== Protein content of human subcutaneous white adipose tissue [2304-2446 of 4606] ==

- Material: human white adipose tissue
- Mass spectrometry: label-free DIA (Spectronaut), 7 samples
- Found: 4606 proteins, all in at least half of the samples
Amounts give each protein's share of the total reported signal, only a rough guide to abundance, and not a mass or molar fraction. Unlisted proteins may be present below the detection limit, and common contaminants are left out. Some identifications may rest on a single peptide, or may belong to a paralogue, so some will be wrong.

{"Gene": "DTX3L", "Accession": "Q8TDB6", "Protein": "E3 ubiquitin-protein ligase DTX3L", "Share (ppm)": 33, "Seen in": "4/7"}
{"Gene": "VMP1", "Accession": "Q96GC9", "Protein": "Vacuole membrane protein 1", "Share (ppm)": 33, "Seen in": "7/7"}
{"Gene": "CTIF", "Accession": "O43310", "Protein": "CBP80/20-dependent translation initiation factor", "Share (ppm)": 33, "Seen in": "7/7"}
{"Gene": "ERLEC1", "Accession": "Q96DZ1", "Protein": "Endoplasmic reticulum lectin 1", "Share (ppm)": 33, "Seen in": "7/7"}
{"Gene": "ADI1", "Accession": "Q9BV57", "Protein": "Acireductone dioxygenase", "Share (ppm)": 33, "Seen in": "7/7"}
{"Gene": "GCDH", "Accession": "Q92947", "Protein": "Glutaryl-CoA dehydrogenase, mitochondrial", "Share (ppm)": 33, "Seen in": "7/7"}
{"Gene": "MTMR2", "Accession": "Q13614", "Protein": "Phosphatidylinositol-3,5-bisphosphate 3-phosphatase MTMR2", "Share (ppm)": 33, "Seen in": "7/7"}
{"Gene": "PTGS1", "Accession": "P23219", "Protein": "Prostaglandin G/H synthase 1", "Share (ppm)": 33, "Seen in": "7/7"}
{"Gene": "PHPT1", "Accession": "Q9NRX4", "Protein": "14 kDa phosphohistidine phosphatase", "Share (ppm)": 33, "Seen in": "7/7"}
{"Gene": "KANK3", "Accession": "Q6NY19", "Protein": "KN motif and ankyrin repeat domain-containing protein 3", "Share (ppm)": 33, "Seen in": "7/7"}
{"Gene": "SRP68", "Accession": "Q9UHB9", "Protein": "Signal recognition particle subunit SRP68", "Share (ppm)": 33, "Seen in": "7/7"}
{"Gene": "PSMB9", "Accession": "P28065", "Protein": "Proteasome subunit beta type-9", "Share (ppm)": 33, "Seen in": "7/7"}
{"Gene": "ADAR", "Accession": "P55265", "Protein": "Double-stranded RNA-specific adenosine deaminase", "Share (ppm)": 33, "Seen in": "6/7"}
{"Gene": "IER3IP1", "Accession": "Q9Y5U9", "Protein": "Immediate early response 3-interacting protein 1", "Share (ppm)": 33, "Seen in": "7/7"}
{"Gene": "HBM", "Accession": "Q6B0K9", "Protein": "Hemoglobin subunit mu", "Share (ppm)": 33, "Seen in": "6/7"}
{"Gene": "PIP4K2B", "Accession": "P78356", "Protein": "Phosphatidylinositol 5-phosphate 4-kinase type-2 beta", "Share (ppm)": 33, "Seen in": "7/7"}
{"Gene": "UBFD1", "Accession": "O14562", "Protein": "Ubiquitin domain-containing protein UBFD1", "Share (ppm)": 33, "Seen in": "7/7"}
{"Gene": "SEC24C", "Accession": "P53992", "Protein": "Protein transport protein Sec24C", "Share (ppm)": 33, "Seen in": "7/7"}
{"Gene": "TIAL1", "Accession": "Q01085", "Protein": "Nucleolysin TIAR", "Share (ppm)": 33, "Seen in": "7/7"}
{"Gene": "MAP2K2", "Accession": "P36507", "Protein": "Dual specificity mitogen-activated protein kinase kinase 2", "Share (ppm)": 33, "Seen in": "7/7"}
{"Gene": "DNAJB1", "Accession": "P25685", "Protein": "DnaJ homolog subfamily B member 1", "Share (ppm)": 33, "Seen in": "7/7"}
{"Gene": "HDAC2", "Accession": "Q92769", "Protein": "Histone deacetylase 2", "Share (ppm)": 33, "Seen in": "7/7"}
{"Gene": "NUDT16", "Accession": "Q96DE0", "Protein": "U8 snoRNA-decapping enzyme", "Share (ppm)": 33, "Seen in": "7/7"}
{"Gene": "COLGALT1", "Accession": "Q8NBJ5", "Protein": "Procollagen galactosyltransferase 1", "Share (ppm)": 33, "Seen in": "7/7"}
{"Gene": "UBQLN1", "Accession": "Q9UMX0", "Protein": "Ubiquilin-1", "Share (ppm)": 33, "Seen in": "7/7"}
{"Gene": "CRK", "Accession": "P46108", "Protein": "Adapter molecule crk", "Share (ppm)": 33, "Seen in": "7/7"}
{"Gene": "PAIP1", "Accession": "Q9H074", "Protein": "Polyadenylate-binding protein-interacting protein 1", "Share (ppm)": 33, "Seen in": "7/7"}
{"Gene": "BARGIN", "Accession": "Q6ZT62", "Protein": "Bargin", "Share (ppm)": 33, "Seen in": "7/7"}
{"Gene": "SPAG9", "Accession": "O60271", "Protein": "C-Jun-amino-terminal kinase-interacting protein 4", "Share (ppm)": 33, "Seen in": "7/7"}
{"Gene": "REFSEQ:XP_585019", "Accession": "REFSEQ:XP_585019", "Protein": "taurus) similar to afamin", "Share (ppm)": 33, "Seen in": "7/7"}
{"Gene": "LIN7A", "Accession": "O14910", "Protein": "Protein lin-7 homolog A", "Share (ppm)": 33, "Seen in": "7/7"}
{"Gene": "MPRIP", "Accession": "A0A494BZV2", "Protein": "Isoform of Q6WCQ1, Myosin phosphatase Rho-interacting protein", "Share (ppm)": 33, "Seen in": "7/7"}
{"Gene": "ODR4", "Accession": "Q5SWX8", "Protein": "Protein odr-4 homolog", "Share (ppm)": 33, "Seen in": "7/7"}
{"Gene": "RAB32", "Accession": "Q13637", "Protein": "Ras-related protein Rab-32", "Share (ppm)": 33, "Seen in": "7/7"}
{"Gene": "UQCC3", "Accession": "Q6UW78", "Protein": "Ubiquinol-cytochrome-c reductase complex assembly factor 3", "Share (ppm)": 33, "Seen in": "4/7"}
{"Gene": "GALK1", "Accession": "P51570", "Protein": "Galactokinase", "Share (ppm)": 33, "Seen in": "7/7"}
{"Gene": "SNRPA", "Accession": "P09012", "Protein": "U1 small nuclear ribonucleoprotein A", "Share (ppm)": 33, "Seen in": "7/7"}
{"Gene": "MAP2K1", "Accession": "Q02750", "Protein": "Dual specificity mitogen-activated protein kinase kinase 1", "Share (ppm)": 33, "Seen in": "7/7"}
{"Gene": "CDC42EP4", "Accession": "Q9H3Q1", "Protein": "Cdc42 effector protein 4", "Share (ppm)": 33, "Seen in": "5/7"}
{"Gene": "PSMD14", "Accession": "O00487", "Protein": "26S proteasome non-ATPase regulatory subunit 14", "Share (ppm)": 33, "Seen in": "7/7"}
{"Gene": "USE1", "Accession": "Q9NZ43", "Protein": "Vesicle transport protein USE1", "Share (ppm)": 33, "Seen in": "6/7"}
{"Gene": "GATD3", "Accession": "P0DPI2", "Protein": "Glutamine amidotransferase-like class 1 domain-containing protein 3, mitochondrial", "Share (ppm)": 33, "Seen in": "4/7"}
{"Gene": "SORBS2", "Accession": "O94875", "Protein": "Sorbin and SH3 domain-containing protein 2", "Share (ppm)": 33, "Seen in": "7/7"}
{"Gene": "MUSK/TIE1/TEK", "Accession": "O15146", "Protein": "Muscle, skeletal receptor tyrosine-protein kinase", "Share (ppm)": 33, "Seen in": "6/7"}
{"Gene": "GIMAP4", "Accession": "Q9NUV9", "Protein": "GTPase IMAP family member 4", "Share (ppm)": 33, "Seen in": "7/7"}
{"Gene": "SRC", "Accession": "P12931", "Protein": "Proto-oncogene tyrosine-protein kinase Src", "Share (ppm)": 33, "Seen in": "6/7"}
{"Gene": "NNMT", "Accession": "P40261", "Protein": "Nicotinamide N-methyltransferase", "Share (ppm)": 33, "Seen in": "6/7"}
{"Gene": "EXOC3", "Accession": "O60645", "Protein": "Exocyst complex component 3", "Share (ppm)": 33, "Seen in": "7/7"}
{"Gene": "TGFBR1", "Accession": "P36897", "Protein": "TGF-beta receptor type-1", "Share (ppm)": 33, "Seen in": "7/7"}
{"Gene": "RSF1", "Accession": "Q96T23", "Protein": "Remodeling and spacing factor 1", "Share (ppm)": 33, "Seen in": "6/7"}
{"Gene": "KPNA3", "Accession": "O00505", "Protein": "Importin subunit alpha-4", "Share (ppm)": 33, "Seen in": "7/7"}
{"Gene": "CAMKK2", "Accession": "Q96RR4", "Protein": "Calcium/calmodulin-dependent protein kinase kinase 2", "Share (ppm)": 33, "Seen in": "5/7"}
{"Gene": "EMC7", "Accession": "Q9NPA0", "Protein": "Endoplasmic reticulum membrane protein complex subunit 7", "Share (ppm)": 33, "Seen in": "7/7"}
{"Gene": "LSM3", "Accession": "P62310", "Protein": "U6 snRNA-associated Sm-like protein LSm3", "Share (ppm)": 33, "Seen in": "7/7"}
{"Gene": "MFSD1", "Accession": "Q9H3U5", "Protein": "Lysosomal dipeptide transporter MFSD1", "Share (ppm)": 33, "Seen in": "6/7"}
{"Gene": "EIF4EBP1", "Accession": "Q13541", "Protein": "Eukaryotic translation initiation factor 4E-binding protein 1", "Share (ppm)": 33, "Seen in": "7/7"}
{"Gene": "TNC", "Accession": "P24821", "Protein": "Tenascin", "Share (ppm)": 33, "Seen in": "7/7"}
{"Gene": "FAHD1", "Accession": "Q6P587", "Protein": "Oxaloacetate tautomerase FAHD1, mitochondrial", "Share (ppm)": 33, "Seen in": "7/7"}
{"Gene": "LIPA", "Accession": "P38571", "Protein": "Lysosomal acid lipase/cholesteryl ester hydrolase", "Share (ppm)": 33, "Seen in": "7/7"}
{"Gene": "CPSF3", "Accession": "Q9UKF6", "Protein": "Cleavage and polyadenylation specificity factor subunit 3", "Share (ppm)": 33, "Seen in": "7/7"}
{"Gene": "GBF1", "Accession": "Q92538", "Protein": "Golgi-specific brefeldin A-resistance guanine nucleotide exchange factor 1", "Share (ppm)": 33, "Seen in": "7/7"}
{"Gene": "CROCC", "Accession": "Q5TZA2", "Protein": "Rootletin", "Share (ppm)": 33, "Seen in": "7/7"}
{"Gene": "PPP2R2D", "Accession": "Q66LE6", "Protein": "Serine/threonine-protein phosphatase 2A 55 kDa regulatory subunit B delta isoform", "Share (ppm)": 33, "Seen in": "7/7"}
{"Gene": "HGS", "Accession": "O14964", "Protein": "Hepatocyte growth factor-regulated tyrosine kinase substrate", "Share (ppm)": 32, "Seen in": "7/7"}
{"Gene": "C11orf54", "Accession": "Q9H0W9", "Protein": "Ester hydrolase C11orf54", "Share (ppm)": 32, "Seen in": "7/7"}
{"Gene": "EIF3M", "Accession": "Q7L2H7", "Protein": "Eukaryotic translation initiation factor 3 subunit M", "Share (ppm)": 32, "Seen in": "6/7"}
{"Gene": "IAH1", "Accession": "Q2TAA2", "Protein": "Isoamyl acetate-hydrolyzing esterase 1 homolog", "Share (ppm)": 32, "Seen in": "7/7"}
{"Gene": "TRAPPC6B", "Accession": "Q86SZ2", "Protein": "Trafficking protein particle complex subunit 6B", "Share (ppm)": 32, "Seen in": "6/7"}
{"Gene": "MRPS28", "Accession": "Q9Y2Q9", "Protein": "Small ribosomal subunit protein bS1m", "Share (ppm)": 32, "Seen in": "7/7"}
{"Gene": "PITHD1", "Accession": "Q9GZP4", "Protein": "PITH domain-containing protein 1", "Share (ppm)": 32, "Seen in": "7/7"}
{"Gene": "SKIC8", "Accession": "Q9GZS3", "Protein": "Superkiller complex protein 8", "Share (ppm)": 32, "Seen in": "6/7"}
{"Gene": "AGO2", "Accession": "Q9UKV8", "Protein": "Protein argonaute-2", "Share (ppm)": 32, "Seen in": "7/7"}
{"Gene": "TTC38", "Accession": "Q5R3I4", "Protein": "Tetratricopeptide repeat protein 38", "Share (ppm)": 32, "Seen in": "7/7"}
{"Gene": "WASHC4", "Accession": "Q2M389", "Protein": "WASH complex subunit 4", "Share (ppm)": 32, "Seen in": "7/7"}
{"Gene": "MYG1", "Accession": "Q9HB07", "Protein": "MYG1 exonuclease", "Share (ppm)": 32, "Seen in": "7/7"}
{"Gene": "BUB3", "Accession": "O43684", "Protein": "Mitotic checkpoint protein BUB3", "Share (ppm)": 32, "Seen in": "7/7"}
{"Gene": "TOMM20", "Accession": "Q15388", "Protein": "Mitochondrial import receptor subunit TOM20 homolog", "Share (ppm)": 32, "Seen in": "6/7"}
{"Gene": "YIPF4", "Accession": "Q9BSR8", "Protein": "Protein YIPF4", "Share (ppm)": 32, "Seen in": "5/7"}
{"Gene": "IGKV4-1", "Accession": "P06312", "Protein": "Immunoglobulin kappa variable 4-1", "Share (ppm)": 32, "Seen in": "5/7"}
{"Gene": "HECTD4", "Accession": "F8VWT9", "Protein": "Isoform of Q9Y4D8, HECT domain-containing protein", "Share (ppm)": 32, "Seen in": "7/7"}
{"Gene": "NIPSNAP2", "Accession": "O75323", "Protein": "Protein NipSnap homolog 2", "Share (ppm)": 32, "Seen in": "6/7"}
{"Gene": "EMC2", "Accession": "Q15006", "Protein": "ER membrane protein complex subunit 2", "Share (ppm)": 32, "Seen in": "7/7"}
{"Gene": "TFRC", "Accession": "P02786", "Protein": "Transferrin receptor protein 1", "Share (ppm)": 32, "Seen in": "7/7"}
{"Gene": "TRAPPC4", "Accession": "Q9Y296", "Protein": "Trafficking protein particle complex subunit 4", "Share (ppm)": 32, "Seen in": "6/7"}
{"Gene": "TBCC", "Accession": "Q15814", "Protein": "Tubulin-specific chaperone C", "Share (ppm)": 32, "Seen in": "5/7"}
{"Gene": "PRAF2", "Accession": "O60831", "Protein": "PRA1 family protein 2", "Share (ppm)": 32, "Seen in": "7/7"}
{"Gene": "CUTA", "Accession": "O60888", "Protein": "Protein CutA", "Share (ppm)": 32, "Seen in": "6/7"}
{"Gene": "CBR4", "Accession": "Q8N4T8", "Protein": "3-oxoacyl-[acyl-carrier-protein] reductase", "Share (ppm)": 32, "Seen in": "7/7"}
{"Gene": "ARF5", "Accession": "P84085", "Protein": "ADP-ribosylation factor 5", "Share (ppm)": 32, "Seen in": "7/7"}
{"Gene": "SNX9", "Accession": "Q9Y5X1", "Protein": "Sorting nexin-9", "Share (ppm)": 32, "Seen in": "7/7"}
{"Gene": "PARP1", "Accession": "P09874", "Protein": "Poly [ADP-ribose] polymerase 1", "Share (ppm)": 32, "Seen in": "7/7"}
{"Gene": "PIK3C2A", "Accession": "O00443", "Protein": "Phosphatidylinositol 4-phosphate 3-kinase C2 domain-containing subunit alpha", "Share (ppm)": 32, "Seen in": "7/7"}
{"Gene": "ARAP3", "Accession": "Q8WWN8", "Protein": "Arf-GAP with Rho-GAP domain, ANK repeat and PH domain-containing protein 3", "Share (ppm)": 32, "Seen in": "5/7"}
{"Gene": "ITGB5", "Accession": "P18084", "Protein": "Integrin beta-5", "Share (ppm)": 32, "Seen in": "7/7"}
{"Gene": "XPOT", "Accession": "O43592", "Protein": "Exportin-T", "Share (ppm)": 32, "Seen in": "6/7"}
{"Gene": "GNG11", "Accession": "P61952", "Protein": "Guanine nucleotide-binding protein G(I)/G(S)/G(O) subunit gamma-11", "Share (ppm)": 32, "Seen in": "5/7"}
{"Gene": "FBXO7", "Accession": "Q9Y3I1", "Protein": "F-box only protein 7", "Share (ppm)": 32, "Seen in": "7/7"}
{"Gene": "IGHV3OR16-9", "Accession": "A0A4W8ZXM2", "Protein": "Isoform of S4R460, Ig-like domain-containing protein", "Share (ppm)": 32, "Seen in": "4/7"}
{"Gene": "APOA2", "Accession": "P02652", "Protein": "Apolipoprotein A-II", "Share (ppm)": 32, "Seen in": "7/7"}
{"Gene": "ECI2", "Accession": "O75521", "Protein": "Enoyl-CoA delta isomerase 2", "Share (ppm)": 32, "Seen in": "7/7"}
{"Gene": "FXYD1", "Accession": "O00168", "Protein": "Phospholemman", "Share (ppm)": 32, "Seen in": "7/7"}
{"Gene": "GNPDA2", "Accession": "Q8TDQ7", "Protein": "Glucosamine-6-phosphate deaminase 2", "Share (ppm)": 32, "Seen in": "6/7"}
{"Gene": "NUP160", "Accession": "Q12769", "Protein": "Nuclear pore complex protein Nup160", "Share (ppm)": 32, "Seen in": "5/7"}
{"Gene": "LRBA", "Accession": "A0A494C1L5", "Protein": "Isoform of P50851, Lipopolysaccharide-responsive and beige-like anchor protein", "Share (ppm)": 32, "Seen in": "6/7"}
{"Gene": "TACO1", "Accession": "Q9BSH4", "Protein": "Translational activator of cytochrome c oxidase 1", "Share (ppm)": 32, "Seen in": "5/7"}
{"Gene": "COPS5", "Accession": "Q92905", "Protein": "COP9 signalosome complex subunit 5", "Share (ppm)": 32, "Seen in": "7/7"}
{"Gene": "UNC13D", "Accession": "Q70J99", "Protein": "Protein unc-13 homolog D", "Share (ppm)": 32, "Seen in": "7/7"}
{"Gene": "IREB2", "Accession": "P48200", "Protein": "Iron-responsive element-binding protein 2", "Share (ppm)": 32, "Seen in": "7/7"}
{"Gene": "MAGOH/MAGOHB", "Accession": "P61326", "Protein": "Protein mago nashi homolog", "Share (ppm)": 32, "Seen in": "7/7"}
{"Gene": "UAP1", "Accession": "Q16222", "Protein": "UDP-N-acetylhexosamine pyrophosphorylase", "Share (ppm)": 32, "Seen in": "6/7"}
{"Gene": "SLC39A7", "Accession": "Q92504", "Protein": "Zinc transporter SLC39A7", "Share (ppm)": 32, "Seen in": "7/7"}
{"Gene": "CELF2", "Accession": "O95319", "Protein": "CUGBP Elav-like family member 2", "Share (ppm)": 32, "Seen in": "6/7"}
{"Gene": "EXOC7", "Accession": "Q9UPT5", "Protein": "Exocyst complex component 7", "Share (ppm)": 32, "Seen in": "7/7"}
{"Gene": "H3-3A", "Accession": "P84243", "Protein": "Histone H3.3", "Share (ppm)": 32, "Seen in": "7/7"}
{"Gene": "SBF2", "Accession": "Q86WG5", "Protein": "Myotubularin-related protein 13", "Share (ppm)": 32, "Seen in": "6/7"}
{"Gene": "LETMD1", "Accession": "Q6P1Q0", "Protein": "LETM1 domain-containing protein 1", "Share (ppm)": 32, "Seen in": "7/7"}
{"Gene": "CASKIN2", "Accession": "Q8WXE0", "Protein": "Caskin-2", "Share (ppm)": 31, "Seen in": "7/7"}
{"Gene": "OGA", "Accession": "O60502", "Protein": "Protein O-GlcNAcase", "Share (ppm)": 31, "Seen in": "5/7"}
{"Gene": "DHODH", "Accession": "Q02127", "Protein": "Dihydroorotate dehydrogenase (quinone), mitochondrial", "Share (ppm)": 31, "Seen in": "7/7"}
{"Gene": "GAPVD1", "Accession": "Q14C86", "Protein": "GTPase-activating protein and VPS9 domain-containing protein 1", "Share (ppm)": 31, "Seen in": "7/7"}
{"Gene": "STIM1", "Accession": "Q13586", "Protein": "Stromal interaction molecule 1", "Share (ppm)": 31, "Seen in": "7/7"}
{"Gene": "FUBP3", "Accession": "Q96I24", "Protein": "Far upstream element-binding protein 3", "Share (ppm)": 31, "Seen in": "7/7"}
{"Gene": "AGFG1", "Accession": "P52594", "Protein": "Arf-GAP domain and FG repeat-containing protein 1", "Share (ppm)": 31, "Seen in": "7/7"}
{"Gene": "PEX1", "Accession": "O43933", "Protein": "Peroxisomal ATPase PEX1", "Share (ppm)": 31, "Seen in": "6/7"}
{"Gene": "ARL2", "Accession": "P36404", "Protein": "ADP-ribosylation factor-like protein 2", "Share (ppm)": 31, "Seen in": "7/7"}
{"Gene": "MCTS1", "Accession": "Q9ULC4", "Protein": "Malignant T-cell-amplified sequence 1", "Share (ppm)": 31, "Seen in": "7/7"}
{"Gene": "UBE2L6", "Accession": "O14933", "Protein": "Ubiquitin/ISG15-conjugating enzyme E2 L6", "Share (ppm)": 31, "Seen in": "6/7"}
{"Gene": "WASH3P/WASH2P", "Accession": "C4AMC7", "Protein": "Putative WAS protein family homolog 3", "Share (ppm)": 31, "Seen in": "7/7"}
{"Gene": "RBM14", "Accession": "Q96PK6", "Protein": "RNA-binding protein 14", "Share (ppm)": 31, "Seen in": "7/7"}
{"Gene": "UBE3C", "Accession": "Q15386", "Protein": "Ubiquitin-protein ligase E3C", "Share (ppm)": 31, "Seen in": "7/7"}
{"Gene": "TRIOBP", "Accession": "Q9H2D6", "Protein": "TRIO and F-actin-binding protein", "Share (ppm)": 31, "Seen in": "7/7"}
{"Gene": "GLB1", "Accession": "P16278", "Protein": "Beta-galactosidase", "Share (ppm)": 31, "Seen in": "7/7"}
{"Gene": "NPEPL1", "Accession": "Q8NDH3", "Protein": "Probable aminopeptidase NPEPL1", "Share (ppm)": 31, "Seen in": "7/7"}
{"Gene": "ALDH1A3", "Accession": "P47895", "Protein": "Retinaldehyde dehydrogenase 3", "Share (ppm)": 31, "Seen in": "6/7"}
{"Gene": "TMEM11", "Accession": "P17152", "Protein": "Transmembrane protein 11, mitochondrial", "Share (ppm)": 31, "Seen in": "7/7"}
{"Gene": "AP1G1", "Accession": "O43747", "Protein": "AP-1 complex subunit gamma-1", "Share (ppm)": 31, "Seen in": "7/7"}
{"Gene": "CHCHD2", "Accession": "Q9Y6H1", "Protein": "Coiled-coil-helix-coiled-coil-helix domain-containing protein 2", "Share (ppm)": 31, "Seen in": "5/7"}
{"Gene": "ABCF1", "Accession": "Q8NE71", "Protein": "ATP-binding cassette sub-family F member 1", "Share (ppm)": 31, "Seen in": "7/7"}
{"Gene": "GRK3", "Accession": "P35626", "Protein": "G protein-coupled receptor kinase 3", "Share (ppm)": 31, "Seen in": "7/7"}
{"Gene": "CAMK1", "Accession": "Q14012", "Protein": "Calcium/calmodulin-dependent protein kinase type 1", "Share (ppm)": 31, "Seen in": "7/7"}
{"Gene": "UBE4A", "Accession": "Q14139", "Protein": "Ubiquitin conjugation factor E4 A", "Share (ppm)": 31, "Seen in": "7/7"}
{"Gene": "KYAT3", "Accession": "Q6YP21", "Protein": "Kynurenine--oxoglutarate transaminase 3", "Share (ppm)": 31, "Seen in": "6/7"}
{"Gene": "NEGR1", "Accession": "Q7Z3B1", "Protein": "Neuronal growth regulator 1", "Share (ppm)": 31, "Seen in": "7/7"}